# Vitis vinifera VIT_12s0059g02150 (Aconitate hydratase)

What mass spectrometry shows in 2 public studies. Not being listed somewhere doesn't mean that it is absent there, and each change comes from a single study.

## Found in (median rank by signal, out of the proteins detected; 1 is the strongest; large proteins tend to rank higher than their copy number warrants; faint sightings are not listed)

- young leaf — #1100 of 2400 (1 study)
- young leaf (Vitis vinifera with Grapevine red blotch virus) — #1100 of 2400 (1 study)
- leaf (Vitis vinifera with Grapevine red blotch virus) — #1200 of 2400 (1 study)
- leaf petiole (Vitis vinifera with Grapevine red blotch virus) — #1600 of 4000 (1 study)
- leaf petiole — #2200 of 3900 (1 study)
- leaf — #2000 of 2900 (1 study)

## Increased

- post-veraison vs pre-veraison [berry mesocarp of Niagara Rosada grapevine]: 2× (n=3)